## Actin binding LIM protein family member 2 (ABLIM2) in Bos taurus

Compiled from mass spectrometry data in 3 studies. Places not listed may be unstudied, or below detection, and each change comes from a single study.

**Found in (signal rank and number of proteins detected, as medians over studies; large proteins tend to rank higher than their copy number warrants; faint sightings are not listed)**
* skeletal muscle  #250 of 940 (1 study)
* arcuate nucleus  #1500 of 4300 (1 study)

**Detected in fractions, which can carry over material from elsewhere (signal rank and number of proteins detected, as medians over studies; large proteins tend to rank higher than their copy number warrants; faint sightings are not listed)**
* heart, mitochondria  #900 of 3500 (1 study)